**Rhob (Rho-related GTP-binding protein RhoB), Mus musculus**

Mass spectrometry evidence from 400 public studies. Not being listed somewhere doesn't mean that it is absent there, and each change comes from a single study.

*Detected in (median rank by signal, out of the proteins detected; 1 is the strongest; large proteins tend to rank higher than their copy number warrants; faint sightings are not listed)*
• MIN6 cells [no. 300 of 8300 (1 study)]
• striatum [no. 400 of 4600 (10 studies, middle half 320 to 710)]
• hippocampal graft (Homo sapiens with Mus musculus) [no. 540 of 7600 (1 study)]
• pancreatic cancer cells [no. 540 of 7100 (1 study)]
• dentate gyrus [no. 420 of 3800 (2 studies, 120 to 710)]
• primary neurons [no. 480 of 5000 (2 studies, 480 to 490)]
• olfactory bulb [no. 420 of 3600 (3 studies, 150 to 1200)]
• frontal cortex [no. 460 of 4200 (3 studies, 110 to 580)]
• hippocampal neurons [no. 690 of 7300 (2 studies, 660 to 720)]
• brainstem [no. 570 of 5000 (2 studies, 530 to 610)]
• hypothalamus [no. 510 of 3900 (9 studies, middle half 470 to 820)]
• cultured hippocampal neurons [no. 550 of 4400 (1 study)]
• circle of Willis [no. 560 of 4000 (1 study)]
• hippocampus [no. 580 of 4200 (44 studies, middle half 420 to 890)]
• prefrontal cortex [no. 670 of 5600 (4 studies, 420 to 990)]
• nucleus accumbens [no. 380 of 1700 (4 studies, 270 to 470)]
• cortical neurons [no. 650 of 4900 (9 studies, middle half 550 to 1400)]
• corpus callosum [no. 670 of 5100 (2 studies, 350 to 990)]
• kidney glomerulus [no. 920 of 8800 (1 study)]
• motor cortex [no. 480 of 2100 (1 study)]
• cerebral cortex [no. 710 of 4400 (16 studies, middle half 560 to 1200)]
• KP-1 cells [no. 660 of 3600 (1 study)]
• hepatoma cells [no. 1000 of 8600 (1 study)]
• spinal cord [no. 630 of 3300 (5 studies, 480 to 770)]
• ventral tegmental area [no. 630 of 3200 (1 study)]
• caudate putamen [no. 440 of 1500 (1 study)]
• brain [no. 800 of 4400 (41 studies, middle half 520 to 1700)]
• pancreas [no. 1100 of 7900 (1 study)]
• ventral mesencephalon [no. 460 of 1500 (1 study)]
• medial forebrain bundle [no. 470 of 1500 (1 study)]
• glomerulus [no. 980 of 6300 (3 studies, 960 to 1800)]
• medial prefrontal cortex [no. 610 of 2400 (1 study)]
• cortico-hippocampal neurons [no. 780 of 3800 (1 study)]
• cortex [no. 730 of 3400 (4 studies, 550 to 840)]
• embryonic cerebral cortex [no. 1200 of 6200 (2 studies, 1100 to 1200)]
• nucleus pulposus [no. 980 of 4300 (1 study)]
• cerebellum [no. 1000 of 4500 (10 studies, middle half 620 to 1400)]
• thoracic aorta [no. 1400 of 7900 (1 study)]
• sciatic nerve [no. 1200 of 5500 (6 studies, 920 to 1700)]
• small cell lung cancer cells [no. 1200 of 5700 (1 study)]
• intestinal epithelial cells [no. 1400 of 7300 (1 study)]
• KPK cells [no. 1000 of 3700 (1 study)]
• microglia [no. 1300 of 6100 (8 studies, middle half 1300 to 1900)]
• tear fluid [no. 560 of 1100 (1 study)]
• Purkinje cells [no. 890 of 2600 (1 study)]
• glomeruli [no. 1700 of 9700 (1 study)]
• gastrocnemius muscle [no. 1100 of 3500 (2 studies, 990 to 1100)]
• thalamus [no. 1300 of 5200 (2 studies, 480 to 2100)]
• C2C12 cells [no. 1600 of 6100 (2 studies, 1300 to 1900)]
• liver-recruited macrophages [no. 1400 of 4600 (1 study)]
• aorta [no. 1500 of 4800 (1 study)]
• lineage-negative bone marrow cells [no. 1400 of 4000 (1 study)]
• dorsal root ganglion [no. 2000 of 7900 (3 studies, 1400 to 2500)]
• superior mesenteric artery [no. 1100 of 2400 (1 study)]
• Paneth cells [no. 1500 of 4600 (1 study)]
• gonadal white adipocytes [no. 2000 of 7600 (1 study)]
• pancreatic islets [no. 2200 of 8500 (2 studies, 1100 to 3300)]
• C2C12 myotubes [no. 1500 of 3800 (3 studies, 850 to 3300)]
• forebrain excitatory neurons [no. 1600 of 4700 (1 study)]
• peripheral nerve [no. 1300 of 2900 (1 study)]
• pulmonary artery smooth muscle cells [no. 1100 of 2200 (1 study)]
• cortical neurons (Mus musculus with West Nile virus) [no. 1700 of 4800 (1 study)]
• primary myoblasts [no. 1800 of 5000 (2 studies, 1400 to 2200)]
• liver sinusoidal endothelial cells [no. 2100 of 6500 (1 study)]
• Paneth cells (Mus musculus with Salmonella enterica) [no. 1800 of 4600 (1 study)]
• cardiomyocytes [no. 2000 of 5800 (2 studies, 1400 to 2700)]
• astrocytes [no. 2300 of 6800 (2 studies, 2100 to 2500)]
• cultured microglia [no. 2300 of 7000 (1 study)]
• GT1-7 cells [no. 1800 of 3700 (1 study)]
• mixed forebrain culture [no. 1700 of 3300 (1 study)]
• podocytes [no. 2200 of 5500 (2 studies, 1900 to 2500)]
• brain endothelial cells [no. 2100 of 4900 (4 studies, 1800 to 3200)]
• mast cells [no. 2400 of 6600 (1 study)]
• J774A.1 cells [no. 2300 of 5900 (1 study)]
• spinal cord macrophages [no. 2800 of 8400 (1 study)]
• glomerular endothelial cells [no. 1900 of 4000 (1 study)]
• retina [no. 2100 of 4800 (7 studies, 930 to 3300)]
• colon [no. 2900 of 8800 (3 studies, 2600 to 4100)]
• hippocampal CA pyramidal cell layer [no. 1900 of 3800 (1 study)]
• subcutaneous adipose tissue [no. 2500 of 6200 (2 studies, 2400 to 2500)]
• lung [no. 2500 of 6300 (13 studies, middle half 1900 to 2700)]
• heart [no. 2300 of 4800 (8 studies, middle half 1700 to 2600)]
• bone marrow neutrophils [no. 2000 of 3400 (1 study)]
• skeletal muscle [no. 2500 of 5600 (4 studies, 1500 to 2900)]
• stomach [no. 3000 of 8000 (2 studies, 2900 to 3200)]
• tenocytes [no. 2700 of 6200 (1 study)]
• visceral adipose tissue [no. 2700 of 6400 (2 studies, 2700 to 2800)]
• cortical cultures (Mus musculus with Human alphaherpesvirus 1) [no. 2200 of 4100 (1 study)]
• reticulocytes [no. 1700 of 2500 (1 study)]
• hepatocytes [no. 2900 of 7100 (2 studies, 2800 to 3100)]
• dentate gyrus granule cell layer [no. 2100 of 3700 (1 study)]
• Y1 cells [no. 2000 of 3400 (1 study)]
• mini-oocytes [no. 2700 of 6000 (1 study)]
• thymus [no. 3100 of 8000 (1 study)]
• neocortex [no. 2600 of 5100 (1 study)]
• cortical GFP-negative cells [no. 2400 of 4700 (1 study)]
• mIMCD3 cells [no. 2700 of 5400 (1 study)]
• neural retina [no. 2800 of 6200 (2 studies, 2400 to 3200)]
• E0771 cells [no. 2800 of 6000 (1 study)]
• inhibitory forebrain neurons [no. 2200 of 3800 (1 study)]
• colon epithelial cells [no. 3100 of 7300 (2 studies, 2300 to 3900)]
• Hoxb8-derived neutrophils [no. 2300 of 3900 (1 study)]
• right ventricle [no. 2600 of 4900 (3 studies, 1800 to 3000)]
• cortical cultures [no. 2400 of 4200 (1 study)]
• NIH-3T3 cells [no. 2600 of 4900 (3 studies, 2100 to 3400)]
• ML-1 cells [no. 3100 of 7000 (1 study)]
• epididymal white adipose tissue [no. 2800 of 5300 (2 studies, 2400 to 3100)]
• calvarial osteoblasts [no. 2700 of 4800 (1 study)]
• brown adipose tissue [no. 2600 of 4800 (4 studies, 1800 to 3300)]
• tendon [no. 2300 of 3600 (1 study)]
• intestine [no. 3400 of 7800 (2 studies, 2900 to 3900)]
• liver [no. 3000 of 6100 (14 studies, middle half 2200 to 4300)]
• macrophages [no. 2900 of 5500 (2 studies, 2400 to 3500)]
• pancreatic epithelial cells [no. 2900 of 5400 (1 study)]
• embryonic fibroblasts [no. 3200 of 6400 (10 studies, middle half 3000 to 4100)]
• spinal cord neural stem cells [no. 3000 of 5400 (1 study)]
• forebrain [no. 2800 of 4700 (2 studies, 520 to 5000)]
• colon epithelium (Mus musculus with Citrobacter rodentium) [no. 3200 of 6300 (1 study)]
• left ventricle [no. 2800 of 4900 (4 studies, 1700 to 2900)]
• cortical astrocytes [no. 3300 of 6500 (1 study)]
• neural progenitor cells [no. 3300 of 6300 (1 study)]
• kidney [no. 3400 of 6600 (9 studies, middle half 3200 to 4000)]
• splenic red pulp macrophages [no. 3500 of 6400 (1 study)]
• cardiac outflow tract [no. 3500 of 6200 (1 study)]
• full-grown oocytes [no. 2900 of 4200 (1 study)]
• testis [no. 3900 of 7800 (4 studies, 3600 to 4600)]
• alveolar macrophages [no. 2800 of 4000 (1 study)]
• bone marrow-derived macrophages [no. 3500 of 6300 (6 studies, 2200 to 5200)]
• quadriceps muscle [no. 2800 of 4000 (1 study)]
• colon (Mus musculus with Citrobacter rodentium) [no. 3100 of 4700 (1 study)]
• right atrium [no. 3300 of 5500 (2 studies, 2900 to 3700)]
• spinal cord stem cell cultures [no. 3900 of 7700 (1 study)]
• BV-2 cells [no. 4000 of 8100 (1 study)]
• femur [no. 3600 of 6200 (1 study)]
• left atrium [no. 3300 of 5300 (2 studies, 3100 to 3500)]
• heart left ventricle [no. 3200 of 4700 (2 studies, 2900 to 3500)]
• bEnd.3 cells [no. 3500 of 5600 (1 study)]
• forearm bone [no. 3900 of 6400 (1 study)]
• embryo head [no. 4200 of 7400 (1 study)]
• blood myeloid cells [no. 3800 of 6000 (1 study)]
• pelvis [no. 3900 of 6100 (1 study)]
• Th17 cells [no. 3900 of 6000 (1 study)]
• spleen [no. 4600 of 8100 (5 studies, 3700 to 5900)]
• B16-F10 cells [no. 4400 of 7400 (1 study)]
• fibroblasts [no. 4600 of 7900 (1 study)]
• ovary [no. 4600 of 7900 (1 study)]
• small intestine [no. 4300 of 6900 (1 study)]
• peritoneal macrophages [no. 4500 of 6800 (1 study)]
• somites [no. 4700 of 7500 (1 study)]
• posterior presomitic mesoderm [no. 4900 of 7400 (1 study)]
• blood progenitor cells [no. 5200 of 8300 (1 study)]
• anterior presomitic mesoderm [no. 5000 of 7500 (1 study)]
• IMG microglial cells [no. 5600 of 8100 (1 study)]

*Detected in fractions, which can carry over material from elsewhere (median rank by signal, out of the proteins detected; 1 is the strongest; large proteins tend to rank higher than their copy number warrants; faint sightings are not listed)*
• brain and spinal cord, myelin [no. 98 of 4400 (1 study)]
• cortical neuron neurites, neurites [no. 170 of 4500 (1 study)]
• hippocampus, synaptosomes [no. 220 of 4800 (5 studies, 160 to 580)]
• hippocampus, synaptic membranes [no. 180 of 2900 (1 study)]
• striatum, extracellular vesicles [no. 95 of 790 (1 study)]
• inferior colliculus, synaptosome-enriched P2 fraction [no. 240 of 4700 (1 study)]
• striatum, synaptic membranes [no. 220 of 2700 (2 studies, 210 to 230)]
• B16-F1R2 cells, extracellular vesicles [no. 170 of 1500 (1 study)]
• brain, myelin [no. 110 of 640 (5 studies, 50 to 120)]
• prefrontal cortex, synaptic membranes [no. 250 of 3100 (1 study)]
• hippocampus, P2 membrane fraction [no. 260 of 2900 (1 study)]
• brain microvessels, microvascular fragments [no. 470 of 9100 (1 study)]
• cortical neuron soma, soma [no. 410 of 5800 (1 study)]
• striatum, synaptosomes [no. 480 of 7800 (1 study)]
• brain, synaptosomes [no. 230 of 1800 (1 study)]
• B16-F1 cells, extracellular vesicles [no. 210 of 1500 (1 study)]
• E0771 LM2 cells, plasma membrane [no. 340 of 3300 (1 study)]
• brain, extracellular vesicles [no. 270 of 2100 (3 studies, 250 to 330)]
• cortical neurons, membranes [no. 260 of 1900 (1 study)]
• B16-F10 cells, extracellular vesicles [no. 240 of 1400 (2 studies, 230 to 260)]
• cerebral cortex, synaptosomes [no. 540 of 6400 (2 studies, 520 to 560)]
• cerebellum, synaptic membranes [no. 380 of 3000 (1 study)]
• small intestinal epithelial cells, membranes [no. 590 of 6400 (1 study)]
• cerebral cortex, synaptic membranes [no. 270 of 1100 (1 study)]
• frontal cortex, synaptosomes [no. 480 of 3000 (1 study)]
• brain, mitochondria [no. 450 of 2400 (1 study)]
• hepatic stellate cells, membranes [no. 580 of 3900 (1 study)]
• cultured cancer cell lines, extracellular vesicles [no. 350 of 1400 (1 study)]
• forebrain, integral membranes [no. 450 of 1900 (1 study)]
• hippocampus, autophagic vesicles [no. 450 of 1800 (1 study)]
• synaptosomes [no. 510 of 2300 (2 studies, 420 to 600)]
• striatum synaptosomes, synaptosomes [no. 540 of 2500 (1 study)]
• hippocampus, FACS-sorted mossy fiber synaptosomes [no. 560 of 2400 (1 study)]
• brain, synaptoneurosomes [no. 750 of 4300 (1 study)]
• cerebral cortex, synaptoneurosomes [no. 860 of 5500 (2 studies, 530 to 1200)]
• cerebral cortex, cytosol [no. 1100 of 8200 (1 study)]
• brain, membranes [no. 740 of 3900 (3 studies, 740 to 780)]
• brain endothelial cells, extracellular vesicles [no. 840 of 4900 (1 study)]
• hippocampus, cytosol [no. 1300 of 7800 (1 study)]
• C2C12 cells, cytoplasm [no. 2000 of 6900 (1 study)]

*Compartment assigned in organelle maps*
• plasma membrane [cortical neurons, E14TG2a cells]

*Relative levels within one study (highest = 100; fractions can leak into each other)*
• brain 100, kidney 15, liver 7
• microglia 100, cultured microglia 36, BV-2 cells 10
• brain 100, liver 21, kidney 16
• dorsal spinal cord 100, sciatic nerve 32, dorsal root ganglion 13, paw skin 3
• striatum 100, septum 93, tectum 92, hippocampus 92, down to cerebellum 44
• fractions of 4T1 cells: small extracellular vesicles 100, blebbisomes 60, large extracellular vesicles 46, motile vesicles 34, down to 2800 g pellet 28

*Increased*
• TLR9 ligand added vs none, in wild-type B cells stimulated with anti-IgM and anti-CD40 [splenic CD23+ B cells from mice, purified and stimulated in vitro]: 1.4-fold (n=4)
• TLR9 ligand added vs none, in Rock1 knockout B cells stimulated with anti-IgM and anti-CD40 [splenic CD23+ B cells from mice, purified and stimulated in vitro]: 1.4-fold (n=4)
• CD3/CD28 activation for 48 h vs non-stimulated, empty vector [primary CD4+ T cells from mice transduced with an empty vector]: 1.6-fold (n=4)
• corticosterone (3 h) vs DMSO, at 43 h [cultured mouse cells]: 1.7-fold (n=4)
• CYLD-deficient vs wild-type, day 3 of reprogramming [mouse embryonic fibroblasts and early iPSC colonies during reprogramming with Yamanaka factors]: 1.5-fold (n=3)
• 72 h of epiblast-like cell induction vs untreated [mouse embryonic stem cells (E14TG2a) differentiated towards epiblast-like cells]: 1.7-fold (n=4)
• Ctu1 knockout vs control, both with 50 nM rapamycin [mouse EPP2 pancreatic cancer cells with doxycycline-induced Cas9]: 1.5-fold (n=5)
• Elp3 knockout vs control, both with 50 nM rapamycin [mouse EPP2 pancreatic cancer cells with doxycycline-induced Cas9]: 1.7-fold (n=5)
• 50 nM rapamycin (40 h) vs DMSO in Ctu1 knockout cells [mouse EPP2 pancreatic cancer cells with doxycycline-induced Cas9]: 1.5-fold (n=5)
• 50 nM rapamycin (40 h) vs DMSO in Elp3 knockout cells [mouse EPP2 pancreatic cancer cells with doxycycline-induced Cas9]: 1.6-fold (n=5)
• 120 h vs 0 h [mouse embryonic stem cell-derived gastruloids]: quantified only in 120 h (n=3)
• day 4 neutrophils vs day 0 progenitors, control cells [neutrophils differentiated from mouse Hoxb8 cells for 4 days vs mouse Hoxb8 cell-derived progenitors, before differentiation]: 6.5-fold (n=3)
• LPS (24 h) vs untreated, in wild type cells [immortalized adult-derived mouse microglial (IMG) cells]: 1.9-fold (n=3)
• LPS (24 h) vs untreated, in Kdm5b knockout cells [immortalized adult-derived mouse microglial (IMG) cells]: 1.9-fold (n=3)
• high-fat diet-induced obesity vs chow-fed control [inguinal white adipose tissue of adult male C57BL/6J mice]: 1.9-fold (n=5)
• Mycobacterium tuberculosis infection (MOI 5, 24 h) vs uninfected [J774.2 mouse macrophage cells]: 2.8-fold (n=3)
• Coxiella burnetii infection vs uninfected [extracellular vesicles from J774 mouse macrophage cultures]: 3-fold
• young plasma sEV injection vs PBS injection [kidney of 21-month-old male C57BL/6J mice]: 1.3-fold (n=4)
• sepsis-associated acute kidney injury vs sepsis without kidney injury, both 24 h after LPS [kidney of adult male C57BL/6 mice]: 2.1-fold (n=6)
• ischemia-reperfusion injury vs sham, both on control diet [kidney of male mice]: 1.5-fold (n=3)
• Slc33a1 knockout with empty vector vs Slc33a1 cDNA add-back [Slc33a1 knockout KPK mouse lung cancer cells]: 1.4-fold (n=3)
• high-fat diet, L-NAME and chronic hypoxia vs standard chow diet [left ventricle of adult mice]: 1.6-fold (n=5)
• CDAHFD vs regular chow [liver of mice]: 1.6-fold (n=6)
• IL-4 and IL-33 vs untreated [cultured primary mouse mast cells]: 1.9-fold (n=4)
• IgE, IL-4 and IL-33 vs untreated [cultured primary mouse mast cells]: 1.9-fold (n=4)
• low arginine vs normal arginine medium, both with DMSO [mouse MBEC4 brain microvascular endothelial cells]: 2.6-fold (n=3)
• low arginine vs normal arginine medium, both with GCN2iB [mouse MBEC4 brain microvascular endothelial cells]: 4.1-fold (n=3)
• osmotic stress (sucrose 450 mosm/L, 24 h) vs control medium, both mock transfected [mouse embryonic fibroblast (MEF) cells]: 2-fold (n=5)
• osmotic stress (sucrose 450 mosm/L, 24 h) vs control medium, both Bpgm knockdown [mouse embryonic fibroblast (MEF) cells]: 3.3-fold (n=5)
• 4F mini-oocytes (day 21) vs in vivo fully grown oocytes [oocyte-like cells (mini-oocytes) induced in culture from mouse embryonic stem cells vs fully grown oocytes collected from ovaries of mice]: 1.8-fold (n=3)
• 8F mini-oocytes (day 21) vs in vivo fully grown oocytes [oocyte-like cells (mini-oocytes) induced in culture from mouse embryonic stem cells vs fully grown oocytes collected from ovaries of mice]: 4.6-fold (n=3)
• E15.5 vs E14 [neocortex lysate of CD-1 mice]: 2.7-fold (n=3)
• P0 vs E17 [neocortex lysate of CD-1 mice]: 1.8-fold (n=3)
• E17 vs E15.5 [polysome fraction from neocortex of CD-1 mice]: 1.8-fold (n=3)
• valinomycin vs vehicle [mouse NIH-3T3 fibroblasts]: 2.7-fold (n=3)
• beta-cell Vps41 knockout vs floxed control [pancreatic islets of female mice]: 2-fold (n=3)
• ERK inhibitor (24 h) vs DMSO [primary myoblasts isolated from mouse gastrocnemius muscle and expanded in culture]: 1.8-fold (n=3)
• p300/CBP double knockout (day 5) vs wild type [tibialis anterior skeletal muscle of adult mice]: 1.4-fold (n=3)
• fluvastatin pre-treatment vs none, both LPS + IL-4 in cholesterol-free medium [splenic B cells from adult C57BL/6J mice]: quantified only in fluvastatin cholesterol-free (n=4)
• female vs male, in aged mice [tear fluid of C57BL/6 mice]: 2.4-fold (n=9)

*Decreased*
• Zbed6 knockout vs wild type [C2C12 mouse myoblast cells]: 1.6-fold
• sorafenib vs DMSO [C2C12 mouse myotubes]: 3.3-fold (n=3)
• insulin glargine vs vehicle, in Atm knockout [cerebellum of adult mice]: 1.6-fold (n=3)
• day 3 vs day 0 of reprogramming, wild-type [mouse embryonic fibroblasts and early iPSC colonies during reprogramming with Yamanaka factors]: 2.2-fold (n=3)
• day 3 vs day 0 of reprogramming, CYLD-deficient [mouse embryonic fibroblasts and early iPSC colonies during reprogramming with Yamanaka factors]: 1.8-fold (n=3)
• 4 weeks vs 1 week of age [kidney of C57BL/6J mice]: 1.8-fold (n=10)
• DEN-induced tumor vs saline-treated liver [mitochondria isolated from liver of adult C3H/HeJ mice]: 1.6-fold (n=8)
• smooth muscle-specific LRP1 knockout vs wild type [superior mesenteric artery of 14-week-old mice]: quantified only in wild type (n=4)

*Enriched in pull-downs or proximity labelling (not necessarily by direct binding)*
• light irradiation (50 mA) vs 0 mA [biotin-labeled proteins enriched from mouse cerebellum after in vivo photo-proximity labeling with GRID2 nanobody Nb381-DBF and labeling reagent 2]: 2.1-fold (n=2)
• ATG7(2) pull-down vs empty vector pull-down [anti-FLAG pull-downs from Atg7 knockout mouse embryonic fibroblasts]: quantified only in ATG7(2) bait (n=3)
• APEX2 labeling vs APEX2-negative control [streptavidin pull-downs from medial forebrain bundle of adult mice with APEX2 expressed in dopaminergic neurons]: 2.5-fold (n=4)
• APEX2 labeling vs APEX2-negative control [streptavidin pull-downs from striatum of adult mice with APEX2 expressed in dopaminergic neurons]: 11-fold (n=4)
• APEX2 labeling vs APEX2-negative control [streptavidin pull-downs from ventral midbrain of adult mice with APEX2 expressed in dopaminergic neurons]: 4.8-fold (n=4)

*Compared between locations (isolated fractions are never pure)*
• MoVes vs small EVs [extracellular vesicles from mouse 4T1 breast cancer cells]: 2.6-fold lower (n=3)
• MoVes vs large EVs [extracellular vesicles from mouse 4T1 breast cancer cells]: 1.5-fold lower (n=3)
• isolated brain endothelial cells vs full brain tissue [Mus musculus]: 5.9-fold lower (n=4)
• cerebellum vs hippocampus, males [Mus musculus synaptic membranes]: 1.8-fold lower (n=4)
• cerebellum vs frontal cortex [Mus musculus]: 2.1-fold lower (n=8)
• cTECs vs mTECs [Mus musculus]: 1.5-fold higher (n=3)
• dorsal spinal cord vs dorsal root ganglia [Mus musculus]: 8.1-fold higher (n=6)
• villi vs crypts, both pair-fed [Mus musculus]: 4-fold higher (n=7)
• kidney vs brain [Mus musculus]: 6.7-fold lower (n=2)
• kidney vs brain [Mus musculus]: 6.3-fold lower (n=2)
• kidney vs liver, ZT4 [Mus musculus nuclear extract]: 2.1-fold higher (n=3)
• liver vs brain [Mus musculus]: 14-fold lower (n=2)
• liver vs brain [Mus musculus]: 4.8-fold lower (n=2)
• lung vs liver, ZT7 [Mus musculus nuclear extract]: 5.9-fold higher (n=3)
• lung vs liver, ZT10 [Mus musculus nuclear extract]: 4.7-fold higher (n=3)
• mesangial cells vs endothelial cells [Mus musculus]: 2.7-fold lower (n=5)